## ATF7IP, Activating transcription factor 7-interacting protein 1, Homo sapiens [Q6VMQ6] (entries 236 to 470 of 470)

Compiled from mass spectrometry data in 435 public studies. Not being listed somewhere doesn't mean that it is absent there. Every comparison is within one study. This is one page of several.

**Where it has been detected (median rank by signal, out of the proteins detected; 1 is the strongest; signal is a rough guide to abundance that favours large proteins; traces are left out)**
K562 cells: no. 4500 of 6900 (11 studies, middle half 3200 to 4700)
A2780 cells: no. 4700 of 7600 (2 studies, 4500 to 4900)
hTERT RPE-1 cells: no. 4800 of 7800 (2 studies, 4600 to 5000)
iPSC-derived astrocytes (Homo sapiens with JC polyomavirus): no. 4700 of 7600 (1 study)
leukemic stem/progenitor cells: no. 4800 of 7800 (1 study)
iPSC-derived microglia: no. 4400 of 6500 (1 study)
pericytes: no. 4400 of 6500 (1 study)
NCI-H2030 cells: no. 4900 of 7900 (1 study)
cervical squamous cell carcinoma cells: no. 4400 of 6300 (1 study)
SK-MEL-2 cells: no. 4500 of 6600 (1 study)
iPSC-derived cardiac cells: no. 4600 of 6800 (1 study)
dermal fibroblasts: no. 4700 of 7100 (2 studies, 3600 to 5900)
skin tumor: no. 4500 of 6500 (1 study)
U-87 MG cells: no. 5000 of 7900 (2 studies, 4600 to 5400)
Jurkat cells: no. 5000 of 7700 (3 studies, 2100 to 5200)
1BR3-hTERT cells: no. 4900 of 7400 (1 study)
WM239A cells: no. 4800 of 7100 (1 study)
kidney tubular epithelial cells: no. 5500 of 9200 (1 study)
PC-3 cells: no. 5000 of 7600 (3 studies, 4600 to 5900)
fibroblasts: no. 4900 of 7000 (2 studies, 4700 to 5000)
A549 cells (Homo sapiens with Influenza A virus): no. 5400 of 8600 (1 study)
NCI-H660 cells: no. 5700 of 9500 (1 study)
fibroblasts (Homo sapiens with Murine respirovirus): no. 5000 of 7300 (1 study)
NCI-H1568 cells: no. 5000 of 7200 (1 study)
colorectal tumor: no. 6000 of 10000 (1 study)
LNCaP cells: no. 5800 of 8800 (1 study)
SW1463 cells: no. 5900 of 8600 (1 study)
PSN1 cells: no. 6100 of 8900 (1 study)

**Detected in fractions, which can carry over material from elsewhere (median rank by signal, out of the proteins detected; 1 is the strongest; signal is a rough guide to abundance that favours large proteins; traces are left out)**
HEK293F cells, nucleus: no. 700 of 5100 (1 study)
fibroblasts, nucleus (Homo sapiens with Murine respirovirus): no. 1400 of 6600 (1 study)
fibroblasts, nucleus: no. 1500 of 6600 (1 study)
naive pluripotent stem cells, chromatin: no. 1400 of 5600 (1 study)

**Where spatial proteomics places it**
nucleus: U2OS cells, NCI-H1568 cells, NCI-H727 cells, Flp-In 293 cells, iNeurons, CFBE41o- cells
nucleosol: HCC827 cells, MCF7 cells, NCI-H322 cells

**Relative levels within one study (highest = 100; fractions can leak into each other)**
urinary tract cancer cells 100, bone cancer cell lines 89, esophagus cancer cell lines 86, upper aerodigestive tract cancer cell lines 83, down to thyroid cancer cells 28
induced pluripotent stem cells 100, embryoid bodies 87, foreskin fibroblasts 21
induced pluripotent stem cells 100, HT-29 cells 42, RKO cells 28
embryonic stem cells 100, embryoid bodies 76, foreskin fibroblasts 49
embryonic stem cells 100, embryoid bodies 87, foreskin fibroblasts 46
A375 cells 100, RPMI-7951 cells 99, SH-4 cells 49, G-361 cells 43, down to SK-MEL-1 cells 34
KYSE-270 cells 100, SU.86.86 cells 58, COR-L24 cells 50, TT cells 44
HEK293T cells 100, HCT116 cells 99, RPE1 cells 90, U2OS cells 56
SK-MEL-147 cells 100, BLM cells 87, MCF7 cells 80, A431 cells 73, down to NCI-H1975 cells 13
MIA PaCa-2 cells 100, Panc 10.05 cells 74, SW1990 cells 52, AsPC-1 cells 45, down to PANC-1 cells 24
GIN8 cells 100
fractions of neural stem cells: cytosol 100, whole 83, nucleus 38

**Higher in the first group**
laser-microdissected epithelial cells from human fallopian tube lesions and high-grade serous carcinoma; invasive carcinoma vs FOXJ1-negative epithelium: 1.8× (n=6)
human HAP1 cells; NAA35 knockout vs wild type: quantified only in NAA35 KO (n=4)
human HCT116 colorectal cancer cells; CSC-enriched spheroids in serum-free 3D culture vs adherent parental cells in serum-containing medium: 2.7× (n=3)
human HFFF-TERT fibroblasts; MG132 (from 2 h after infection) vs no MG132, in vaccinia virus infection at 12 h: 1.4× (n=3)
human induced pluripotent stem cells 201B7 vs human dermal fibroblasts HDF1388 in culture; iPSC 201B7 vs parental dermal fibroblasts: 3.5× (n=3)
human iPSC-derived cardiomyocytes; day 60 vs day 5 of maturation, wild type: 7.6× (n=3)
human K029A melanoma cells; chronic BRAF-inhibitor resistant vs parental, both DMSO-treated: 2.1× (n=3)
early-stage non-small cell lung cancer tumours; large cell neuroendocrine carcinoma vs adenocarcinoma: 1.3× (n=10)
chromatin fraction of human U2OS cells; H2O2 (5 min) vs untreated: 2.4× (n=4)

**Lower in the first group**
human 22Rv1 prostate cancer cells vs human RWPE-1 benign prostate epithelial cells; 22Rv1 prostate cancer cells vs benign RWPE-1 cells, both in MEM: 1.5× (n=3)
human A375 melanoma cells; auranofin vs untreated control: 2× (n=3)
human A375 melanoma cells; vemurafenib (24 h) vs untreated: 1.6× (n=3)
BRAF-inhibitor-resistant human A375R melanoma cells selected with PLX4032; CR-1-31-B (10 nM, 36 h) vs DMSO: 1.5× (n=4)
human A549 cells; influenza A virus infection (18 h) vs mock: 1.5× (n=3)
primary B cells isolated from human peripheral blood and cultured; EBV infection (7 days) vs uninfected: 1.6× (n=3)
primary B cells isolated from human peripheral blood and cultured; EBV infection (14 days) vs uninfected: 1.5× (n=3)
primary B cells isolated from human peripheral blood and cultured; EBV infection (28 days) vs uninfected: 1.6× (n=3)
colorectal cancer patient-derived organoid cells expanded in culture; interferon gamma (600 ng/ml, 48 h) vs DMSO vehicle control: 1.5× (n=3)
10-week cortical organoids differentiated from human induced pluripotent stem cells vs human induced pluripotent stem cells (UCLiOO017-A-1 line); cortical organoids (IDMA medium) vs undifferentiated iPSCs: 11× (n=3)
cultured human cells (FamC set); Torin vs DMSO: 1.3× (n=4)
embryoid bodies differentiated from human H9 embryonic stem cells vs human H9 embryonic stem cells; embryoid body differentiation vs undifferentiated stem cells: 1.3× (n=3)
FACS-sorted erythroid cells from in vitro differentiation of human CD34+ hematopoietic stem and progenitor cells; orthochromatic stage vs polychromatophilic stage: 1.5× (n=4)
human GSC456 glioblastoma stem cells; YRDC knockdown vs control knockdown, both in high threonine medium: 1.3× (n=4)
human HCC827 lung adenocarcinoma cells; gefitinib-resistant HCC827/GR vs parental HCC827: 1.6× (n=3)
human FreeStyle 293-F (HEK293) suspension cells; AAV5 triple transfection (72 h) vs mock transfection: 1.7× (n=3)
human HEK cells with inducible His-tagged SPG7; doxycycline-induced SPG7 E409Q vs uninduced (DMSO): 1.5× (n=5)
human HEK293T cells; CerS6-Flag transfection vs empty vector: 1.5× (n=4)
human HEK293T cells; MLN4924 vs DMSO in cysteine-free medium: 1.7× (n=4)
immature hepatocytes (day 16 of differentiation) derived from human embryonic stem cells; HNF4A DNA-binding domain deletion vs wild type, at day 16: 1.5× (n=4)
human HFFF-TERT telomerase-immortalised foreskin fibroblasts; MVA infection with cytosine arabinoside (18 h) vs mock-infected: 1.3× (n=2)
human HMC3 microglial cells; narciclasine (24 h) vs DMSO: 3.5× (n=3)
human HMC3 microglial cells; Torin2 (24 h) vs DMSO: 3× (n=3)
human HT29 colorectal cancer cells; PHD2 and GSTP1 double knockout vs control: 1.6× (n=3)
human Huh7.5 hepatoma cells transduced with lentivirus; Zika virus infection vs mock, in empty-vector control cells: 5.6× (n=4)
human Huh7.5 hepatoma cells transduced with lentivirus; dengue virus 2 infection vs mock, in empty-vector control cells: 3.3× (n=5)
NP-40-insoluble fraction of human IMR90 lung fibroblasts; replicative senescent vs proliferative, both ATP-supplemented: 1.6× (n=4)
proliferative early-passage human IMR90 lung fibroblasts; Inflachromene (5 days) vs untreated: 2× (n=3)
induced hepatocytes differentiated from human iPSCs in culture vs human induced pluripotent stem cells; induced hepatocytes vs iPSCs, both control: 3.2× (n=5)
human hiPSC-derived Ngn2-induced neurons vs human hiPSCs; Ngn2-induced neurons (18 days) vs hiPSCs: 4.3× (n=2)
H9 human embryonic stem cells differentiating into induced neurons by NGN2 induction; day 2 vs day 0 of neuronal differentiation: 1.7× (n=2)
H9 human embryonic stem cells differentiating into induced neurons by NGN2 induction; day 4 vs day 0 of neuronal differentiation: 1.9× (n=2)
H9 human embryonic stem cells differentiating into induced neurons by NGN2 induction; day 6 vs day 0 of neuronal differentiation: 1.7× (n=2)
H9 human embryonic stem cells differentiating into induced neurons by NGN2 induction; day 8 vs day 0 of neuronal differentiation: 2.2× (n=2); this study has 2 more such comparisons
human iPSC-derived NGN2-induced glial-free excitatory neurons (igNeurons) differentiated from iPSCs; 9 days of differentiation vs undifferentiated iPSCs: 3.3× (n=3)
human iPSC-derived NGN2-induced glial-free excitatory neurons (igNeurons) differentiated from iPSCs; day 40 neurons vs undifferentiated iPSCs: quantified only in iPSC day 0 (n=3)
human iPSC-derived cells carrying doxycycline-inducible NGN2, cultured feeder-free; day 7 of neuronal induction vs undifferentiated iPSCs: 2.8× (n=3)
human iPSC-derived cells carrying doxycycline-inducible NGN2, cultured feeder-free; day 14 of neuronal induction vs undifferentiated iPSCs: 4.4× (n=3)
human iPSC-derived endothelial cells vs human induced pluripotent stem cells; iPSC-derived endothelial cells (day 21) vs undifferentiated iPSCs: 2.4× (n=3)
human induced pluripotent stem cells differentiated into keratinocytes in culture; day 17 of differentiation vs day 0: 1.8× (n=5)
human KOLF2.1J iPSCs differentiated into neurons in culture; day 3 of neuronal differentiation vs undifferentiated iPSCs: 1.8× (n=5)
human KOLF2.1J iPSCs differentiated into neurons in culture; day 7 of neuronal differentiation vs undifferentiated iPSCs: 2.3× (n=5)
human KOLF2.1J iPSCs differentiated into neurons in culture; day 10 of neuronal differentiation vs undifferentiated iPSCs: 3.2× (n=5)
human KOLF2.1J iPSCs differentiated into neurons in culture; day 14 of neuronal differentiation vs undifferentiated iPSCs: 4.6× (n=5); this study has 2 more such comparisons
human NGN3-inducible iPSC-derived neurons (NGN3m line) differentiated in culture; day 3 vs day 0 of doxycycline-induced NGN3 differentiation: 1.9× (n=3)
human NGN3-inducible iPSC-derived neurons (NGN3m line) differentiated in culture; day 5 vs day 0 of doxycycline-induced NGN3 differentiation: 2.7× (n=3)
human Ff-I01 iPSCs differentiated into hepatocyte-like cells in 2D culture; day 4 of differentiation vs day 0 iPSCs: 2.4× (n=2)
human Ff-I01 iPSCs differentiated into hepatocyte-like cells in 2D culture; day 7 of differentiation vs day 0 iPSCs: 1.5× (n=3)
human Ff-I01 iPSCs differentiated into hepatocyte-like cells in 2D culture; day 9 of differentiation vs day 0 iPSCs: 2.1× (n=3)
human Ff-I01 iPSCs differentiated into hepatocyte-like cells in 2D culture; day 11 of differentiation vs day 0 iPSCs: 2.1× (n=3); this study has 3 more such comparisons
human jejunal enteroids derived from adult stem cells; apical-out suspension culture vs Matrigel culture, both in differentiation medium for 6 days: quantified only in Matrigel enteroids (n=4)
iPSC-derived kidney organoids at day 20 of differentiation; hypoxia (1% O2, 48 h) vs normoxia at day 20: 1.7× (n=4)
iPSC-derived kidney organoids at day 25 of differentiation; hypoxia (1% O2, 48 h) then 5-day normoxic recovery vs normoxia at day 25: 1.7× (n=4)
human LNCaP prostate cancer cells vs human RWPE-1 benign prostate epithelial cells; LNCaP prostate cancer cells vs benign RWPE-1 cells, both in MEM: 2.2× (n=3)
human LNCaP cells grown in charcoal-stripped serum medium; 10 nM R1881 vs ethanol vehicle: 2.2× (n=3)
human LNCaP cells; compound T (48 h) vs DMSO: 2.4× (n=3)
human MCF7 breast cancer cells; STARD7 shRNA knockdown vs control shRNA: 2.2× (n=3)
human MCF7 breast cancer cells; long-term estrogen-deprived (LTED) vs parental, both serum-starved and unstimulated: 2.1× (n=3)
human MCF7 breast cancer cells; long-term estrogen-deprived (LTED) cells in their own estrogen-free medium vs parental cells in normal medium: 2.4× (n=3)
human MCF7 breast cancer cells; tamoxifen-resistant (TAMR) cells with 4-hydroxytamoxifen vs parental cells in normal medium: 1.6× (n=3)
human MCF7 breast cancer cells; long-term estrogen deprivation vs parental regular medium: 2.5× (n=3)
human MDA-MB-231 breast cancer cells; palbociclib (7 days) vs DMSO, in serum-containing medium: 1.4× (n=2)
human MDA-MB-231 breast cancer cells; palbociclib (7 days) vs DMSO, serum-free medium for the last 24 h: 1.4× (n=3)
human MDA-MB-231 triple-negative breast cancer cells; TR-57 (150 nM, 48 h) vs DMSO vehicle: 1.6× (n=11)
human NB1 neuroblastoma cells; ALKAL2 with lorlatinib vs ALKAL2 alone, 24 h: 1.3× (n=2)
human NCI-H1944 lung adenocarcinoma cells; IFN-γ (48 h) vs no IFN-γ, both with negative control siRNA: 1.3× (n=3)
human NCI-H660 cells; compound T (48 h) vs DMSO: 1.5× (n=3)
3D neural stem cell spheroids derived from human SBAD2 iPSCs by neural induction vs human SBAD2 induced pluripotent stem cells; day 21 neural stem cells vs day 0 iPSCs: 1.6× (n=5)
human OMM2.5 uveal melanoma cells expressing Cas9 with a doxycycline-inducible CDS2 sgRNA; doxycycline-induced CDS2 knockout vs DMSO vehicle: 1.4× (n=3)
human PANC-1 pancreatic cancer cells; RMC-7977 (168 h) vs DMSO: 1.6× (n=3)
pancreatic cells differentiated in vitro from human embryonic stem cell line HUES8; day 59 duct-like organoids vs day 13 pancreatic progenitors: 1.4× (n=3)
human PaTu-8902 pancreatic cancer cells; 5 uM brequinar (7 days) vs DMSO: 1.3× (n=3)
human PaTu-8988T pancreatic cancer cells; 5 uM brequinar (24 h) vs DMSO: 1.5× (n=3)
human PC3 prostate cancer cells vs human RWPE-1 benign prostate epithelial cells; PC3 prostate cancer cells vs benign RWPE-1 cells, both in MEM: 2.5× (n=3)
human PC3 cells; compound T (48 h) vs DMSO: 2.1× (n=3)
human PC-3 prostate cancer cells; β-boswellic acid (50 µM, 48 h) vs untreated: 1.6× (n=3)
human ReNcell neural stem cells differentiated into neurons; day 8 vs day 0 of neuronal induction, 2D culture: 1.6× (n=2)
human ReNcell neural stem cells differentiated into neurons; day 18 vs day 0 of neuronal induction, 2D culture: 1.7× (n=2)
human ReNcell neural stem cells differentiated into neurons; day 3 vs day 0 of neuronal induction, 3D culture: 1.6× (n=2)
human ReNcell neural stem cells differentiated into neurons; day 8 vs day 0 of neuronal induction, 3D culture: 1.7× (n=2)
human ReNcell neural stem cells differentiated into neurons; day 18 vs day 0 of neuronal induction, 3D culture: 2.2× (n=2)
in vitro differentiated human SGBS adipocytes; 10 µM TBBPA vs DMSO (8 days): 2.1× (n=4)
human SH-SY5Y neuroblastoma cells; differentiation for 10 days vs undifferentiated, wild type: 1.9× (n=3)
human SKBR3 cells; 10-fold excess cysteine vs complete medium (24 h): 1.7× (n=3)
human SW1222 colorectal cancer cells; hypoxia vs normoxia, both at pH 6.4: 2× (n=3)
human SW1222 colorectal cancer cells; acidic pH 6.4 vs pH 7.4, both in hypoxia: 1.9× (n=3)
human THP-1 cells; Semliki Forest virus infection vs mock: 2.6× (n=4)
PMA-differentiated human THP-1 macrophages; MVA infection (12 h) vs mock-infected (12 h): 1.3× (n=2)
PMA-differentiated human THP-1 macrophages; MVA infection with cytosine arabinoside (12 h) vs mock-infected (12 h): 1.3× (n=2)
PMA-differentiated human THP-1 macrophages vs human THP-1 cells; PMA-differentiated M0 macrophages vs undifferentiated THP-1 monocytes: quantified only in THP-1 monocytes (n=3)
human naive pluripotent stem cells differentiated in 2D culture toward trophectoderm; 2% DMSO vs N2B27 medium without DMSO: 1.5×
human U1 promonocytic cells latently infected with HIV-1; DON vs untreated: 1.4× (n=3)
human U1 promonocytic cells latently infected with HIV-1; DON plus prostratin vs untreated: 1.4× (n=3)
human U2OS osteosarcoma cells; Nutlin-3a (24 h) vs DMSO, in parental cells: 1.5× (n=10)
human U2OS osteosarcoma cells; Nutlin-3a (24 h) vs DMSO, in RFX7 knock-out cells: 1.7× (n=10)
human U937 promonocytic cells; DON vs untreated: 1.4× (n=3)

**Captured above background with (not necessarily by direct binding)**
streptavidin pull-downs from human HEK293 cells; EHMT2-BirA*Flag pull-down vs BirA*Flag alone: quantified only in EHMT2 BioID (n=3)
streptavidin pull-downs from human HEK293 cells; tLT330-BirA*Flag pull-down vs BirA*Flag alone: 3.4× (n=3)
GFP-Trap pull-downs from nuclear-enriched extracts of human HEK293 Flp-In T-REx cells; eGFP-FAN1 pull-down vs parental cells without GFP-FAN1: 4.2× (n=4)
pull-downs from the nuclear fraction of DSP-crosslinked human HEK293-F cells; anti-CCT3 IP vs mock IgG IP, nuclear fraction: quantified only in nucleus CCT3 (n=4)
GlcNAz click-chemistry pull-downs from human HEK293T cells; GlcNAz labeling vs no GlcNAz: 9.3× (n=3)
human 293T cells; organic solvent extraction of cross-linked nucleic acid-protein complexes vs total cell lysate: 9.3× (n=3)
streptavidin pull-downs of biotinylated proteins from human HEK293T cells expressing miniTurbo fusions; MAFG miniTurbo pull-down (DMSO) vs NLS-miniTurbo control: 7.8× (n=2)
streptavidin pull-downs of biotinylated proteins from human HEK293T cells expressing miniTurbo fusions; ZNF746 miniTurbo pull-down (DMSO) vs NLS-miniTurbo control: quantified only in ZNF746 DMSO (n=3)
anti-immunoprecipitates from human iPSC-derived striatal neurons; anti-HTT antibody pull-down vs anti-GFP antibody pull-down: 220× (n=12)
ChIP pull-downs of crosslinked chromatin from human Jurkat cells; MYB ChIP vs IgG ChIP, both dTAG-treated: quantified only in dTAG MYB (n=4)
streptavidin pull-downs of biotinylated proteins from human MRC-5/hTERT lung fibroblasts expressing TurboID fusions; IRF9-TurboID vs TurboID-GFP, both with IFN-α2 for 20 min: quantified only in IRF9 20 min (n=3)
streptavidin pull-downs of biotinylated proteins from human MRC-5/hTERT lung fibroblasts expressing TurboID fusions; IRF9-TurboID vs TurboID-GFP, both with IFN-α2 for 120 min: quantified only in IRF9 120 min (n=3)
neutravidin pull-downs of biotinylated proteins from human NB4 cells expressing BirA ligase; C/EBPα p42-BirA vs BirA alone: 3.6× (n=8)
RIME pull-downs from human OCI-Ly7 lymphoma cells; anti-PCGF6 pull-down vs rabbit IgG, DMSO-treated cells: quantified only in PCGF6 DMSO (n=4)
anti-FLAG pull-downs from human RCC4 cells; Flag-VHL pull-down vs control pull-down: quantified only in Flag-VHL (n=3)
streptavidin pull-downs from human U2OS cell lines stably expressing TurboID constructs; TurboID-PML wild type vs TurboID alone: quantified only in PML WT (n=3)
streptavidin pull-downs from human U2OS cell lines stably expressing TurboID constructs; TurboID-PML wild type vs TurboID alone, both with arsenic trioxide: quantified only in PML WT ATO (n=3)
streptavidin pull-downs from human U2OS Flp-In T-REx cells expressing TurboID fusions, induced with tetracycline for 24 h; TurboID-Δ133p53α pull-down vs TurboID alone: quantified only in Δ133p53α (n=3)
streptavidin pull-downs from human U2OS Flp-In T-REx cells expressing TurboID fusions, induced with tetracycline for 24 h; TurboID-Δ40p53α pull-down vs TurboID alone: quantified only in Δ40p53α (n=3)
RIME chromatin pull-downs from human VCaP cells; SUMO2/3 pull-down vs IgG control pull-down, vehicle-treated: quantified only in SUMO DMSO vehicle (n=3)

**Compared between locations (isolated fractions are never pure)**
Homo sapiens CD4+ T cells; nucleus vs cytosol, resting cells: 3.5× higher (n=3)
Homo sapiens; fibroblasts vs iPSCs: 4.7× lower (n=3)
Homo sapiens; foreskin fibroblasts vs H9 embryonic stem cells: 2× lower (n=3)
Homo sapiens; foreskin fibroblasts vs HS980 embryonic stem cells: 2.2× lower (n=3)
Homo sapiens HEK293F cells; nuclear fraction vs cytoplasmic fraction: 14× higher (n=4)
Homo sapiens; HT-29 cells vs iPSCs: 2.4× lower (n=3)
Homo sapiens; HUVECs vs iPSCs: 2.1× lower (n=3)
Homo sapiens; hiPS cells vs HEK293 cells, both carrying inducible KRAB-dCas9: 2.7× higher (n=3)
Homo sapiens iPSC-derived cortical neurons; neurites vs somata, wild-type ZNF804A: 1.9× lower (n=5)
human neural stem cells; nucleus vs whole cell input: 1.9× lower (n=4)
human neural stem cells; nucleus vs cytosol: 2.6× lower (n=4)
Homo sapiens; RKO cells vs iPSCs: 3.6× lower (n=3)

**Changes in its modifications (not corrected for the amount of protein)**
K594 ubiquitination (GlyGly on lysine) (Q6VMQ6): human cultured cells used for NOD2 signaling experiments, enriched for ubiquitin remnant peptides; treated vs untreated: 8.4× higher (n=4)
K946 acetylation (Q6VMQ6): human HAP1 cells; MS-275 (3 µM, 6 h) vs untreated: 1.4× higher (n=3)
K946 acetylation (Q6VMQ6): human HAP1 cells; MS-275 (3 µM, 24 h) vs untreated: 2.1× higher (n=3)
S113 phosphorylation (Q6VMQ6): human 5637 bladder cancer cells; hypoxia and glucose deprivation vs normoxia and glucose-replete: 2.1× lower (n=3)
S113 phosphorylation (Q6VMQ6): human cardiac myocytes (HCM) in culture; 10% serum (10 min) vs untreated: 2.4× lower (n=4)
S113 phosphorylation (Q6VMQ6): human ML-1 cells; 10% serum (10 min) vs untreated: 1.6× lower (n=4)
S113 phosphorylation (Q6VMQ6): human OVCAR5 ovarian cancer cells; cisplatin for 24 h vs untreated, V5 control cells: 2.4× higher (n=4)
S113 phosphorylation (Q6VMQ6): human retinal pigment epithelial cells; USP7 inhibitor (2 h) vs untreated: 1.9× lower (n=3)
S113 phosphorylation (Q6VMQ6): human retinal pigment epithelial cells; USP7 inhibitor (4 h) vs untreated: 2.4× lower (n=2)
S113 phosphorylation (Q6VMQ6): human pluripotent stem cells differentiating into cerebral organoids; 8 days vs 0 min of differentiation: 1.5× lower (n=4)
S113 phosphorylation (Q6VMQ6): human SW-480 colorectal adenocarcinoma cells; LB-100 (4 µM, 12 h) vs untreated: 1.7× lower (n=4)
S334 phosphorylation (Q6VMQ6): human pluripotent stem cells differentiating into cerebral organoids; 1 day vs 0 min of differentiation: 1.3× lower (n=4)
S429 phosphorylation (Q6VMQ6): human SW837 colorectal cancer cells; MRTX1257 (72 h) vs DMSO: 1.3× lower (n=4)
S445 phosphorylation (Q6VMQ6): human retinal pigment epithelial cells; USP7 inhibitor (2 h) vs untreated: 1.8× lower (n=3)
S445 phosphorylation (Q6VMQ6): human retinal pigment epithelial cells; USP7 inhibitor (4 h) vs untreated: 1.7× lower (n=2)
S445 phosphorylation (Q6VMQ6): human pluripotent stem cells differentiating into cerebral organoids; 4 days vs 0 min of differentiation: 1.6× lower (n=4)
S445 phosphorylation (Q6VMQ6): human pluripotent stem cells differentiating into cerebral organoids; 8 days vs 0 min of differentiation: 1.5× lower (n=4)
S474 phosphorylation (Q6VMQ6): FACS-sorted erythroid cells from in vitro differentiation of human CD34+ hematopoietic stem and progenitor cells; orthochromatic stage vs polychromatophilic stage: 4.4× lower (n=4)
S474 phosphorylation (Q6VMQ6): human pancreatic ductal adenocarcinoma cells; copanlisib (24 h) vs vehicle control (24 h): 2× lower (n=3)
S474 phosphorylation (Q6VMQ6): human pancreatic ductal adenocarcinoma cells; copanlisib plus subasumstat (24 h) vs vehicle control (24 h): 2.3× lower (n=3)
S474 phosphorylation (Q6VMQ6): human retinal pigment epithelial cells; USP7 inhibitor (2 h) vs untreated: 1.9× lower (n=3)
S474 phosphorylation (Q6VMQ6): human retinal pigment epithelial cells; USP7 inhibitor (4 h) vs untreated: 2.2× lower (n=2)
S477 phosphorylation (Q6VMQ6): human 5637 bladder cancer cells; hypoxia and glucose deprivation vs normoxia and glucose-replete: 2.4× lower (n=3)
S477 phosphorylation (Q6VMQ6): human RPE-1 retinal pigment epithelial cells; kinase-dead DYRK1A(K188R)-SFB vs wild-type DYRK1A-SFB overexpression: 1.5× higher (n=4)
S477 phosphorylation (Q6VMQ6): human pluripotent stem cells differentiating into cerebral organoids; 8 days vs 0 min of differentiation: 1.3× lower (n=4)
S496 phosphorylation (Q6VMQ6): human OVCAR5 ovarian cancer cells; cisplatin for 24 h vs untreated, V5 control cells: 4.7× higher (n=4)
S496 phosphorylation (Q6VMQ6): human pluripotent stem cells differentiating into cerebral organoids; 8 days vs 0 min of differentiation: 1.4× lower (n=4)
S496 phosphorylation (Q6VMQ6): human SW837 colorectal cancer cells; MRTX1257 (72 h) vs DMSO: 1.3× lower (n=4)
S518 phosphorylation (Q6VMQ6): human U251 glioblastoma cells; 10 µM ALGERNON (72 h) vs untreated: 3× lower (n=4)
S559 phosphorylation (Q6VMQ6): human A549-ACE2 cells; SARS-CoV-2 infection (24 h) vs mock: 2.4× higher (n=3)
S559 phosphorylation (Q6VMQ6): human BL-2 Burkitt lymphoma cells; 30 min anti-IgM stimulation vs unstimulated, both with DMSO solvent: 1.3× higher (n=2)
S559 phosphorylation (Q6VMQ6): human OVCAR5 ovarian cancer cells; cisplatin for 24 h vs untreated, V5-CT45 cells: 6.9× higher (n=4)
S559 phosphorylation (Q6VMQ6): human PANC-1 pancreatic carcinoma cells; vvDD-IL2 vaccinia virus infection vs mock: 1.4× higher (n=4)
S559 phosphorylation (Q6VMQ6): human skin-derived mast cells cultured from skin; SCF (8 min) vs untreated: 3× higher (n=3)
S559 phosphorylation (Q6VMQ6): human skin-derived mast cells cultured from skin; SCF (30 min) vs untreated: 2× higher (n=3)
S559 phosphorylation (Q6VMQ6): human skin-derived mast cells cultured from foreskin tissue; SCF (8 min) vs untreated: 3× higher (n=3)
S559 phosphorylation (Q6VMQ6): human skin-derived mast cells cultured from foreskin tissue; SCF (30 min) vs untreated: 2× higher (n=3)
S559 phosphorylation (Q6VMQ6): human SU-DHL-4 cells; additional 10% serum (10 min) vs untreated: 1.6× higher (n=4)
S57 phosphorylation (Q6VMQ6): human SU-DHL-4 cells; additional 10% serum (10 min) vs untreated: 9.9× higher (n=4)
S673 phosphorylation (Q6VMQ6): human 5637 bladder cancer cells; hypoxia and glucose deprivation vs normoxia and glucose-replete: 1.7× lower (n=3)
S673 phosphorylation (Q6VMQ6): human RPE-1 retinal pigment epithelial cells; kinase-dead DYRK1A(K188R)-SFB vs wild-type DYRK1A-SFB overexpression: 1.5× higher (n=4)
S673 phosphorylation (Q6VMQ6): differentiated human SGBS adipocytes at day 12 vs human SGBS preadipocytes; differentiated adipocytes (solvent) vs preadipocytes: 11× higher (n=4)
S849 phosphorylation (Q6VMQ6): human cardiac myocytes (HCM) in culture; 10% serum (10 min) vs untreated: 13× higher (n=4)
S852 phosphorylation (Q6VMQ6): human U251 glioblastoma cells; 10 µM ALGERNON (72 h) vs untreated: 1.6× higher (n=4)
S899 phosphorylation (Q6VMQ6): human ML-1 cells; 10% serum (10 min) vs untreated: 1.8× higher (n=4)
T118 phosphorylation (Q6VMQ6): human BT-474 cells; 10% serum (10 min) vs untreated: 17× lower (n=4)
T118 phosphorylation (Q6VMQ6): human DLD-1 cells; 10% serum (10 min) vs untreated: 4.4× lower (n=4)
T118 phosphorylation (Q6VMQ6): human OVCAR5 ovarian cancer cells; cisplatin for 24 h vs untreated, V5 control cells: quantified only in V5 cisplatin 24h (n=4)
T929 phosphorylation (Q6VMQ6): human BT-474 cells; 10% serum (10 min) vs untreated: 4× higher (n=4)
Y898 phosphorylation (Q6VMQ6): human cardiac myocytes (HCM) in culture; 10% serum (10 min) vs untreated: 13× higher (n=4)
Y898 phosphotyrosine (Q6VMQ6): human TMD8 lymphoma cells expressing BTK; pirtobrutinib vs DMSO in wild-type BTK cells: 1.9× lower (n=2)
Y898 phosphotyrosine (Q6VMQ6): human TMD8 lymphoma cells expressing BTK; pirtobrutinib vs DMSO in BTK L528W cells: 1.6× lower (n=3)